## ilvB, Acetolactate synthase large subunit, Bacillus subtilis [P37251]

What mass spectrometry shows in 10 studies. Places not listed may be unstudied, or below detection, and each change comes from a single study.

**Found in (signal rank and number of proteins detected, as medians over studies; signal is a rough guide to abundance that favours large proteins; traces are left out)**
pellicle biofilm	no. 130 of 2500 (1 study)
spores and germinating cells	no. 350 of 1500 (1 study)
spores	no. 970 of 1800 (1 study)
cultured cells	no. 940 of 1600 (5 studies, 110 to 1100)

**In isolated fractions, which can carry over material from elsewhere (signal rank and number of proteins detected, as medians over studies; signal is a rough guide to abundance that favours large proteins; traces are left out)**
cultured cells, cytosol	no. 200 of 1100 (1 study)

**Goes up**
Bacillus subtilis PY79 wild-type cells; 3% ethanol (60 min) vs untreated: quantified only in WT ethanol (n=3)
Bacillus subtilis PY79 cells with stop codons in rsbRA and rsbS and deletion of other stressosome components; 3% ethanol (60 min) vs untreated, in rsbRA/rsbS stop-codon strain: quantified only in Stop ethanol (n=3)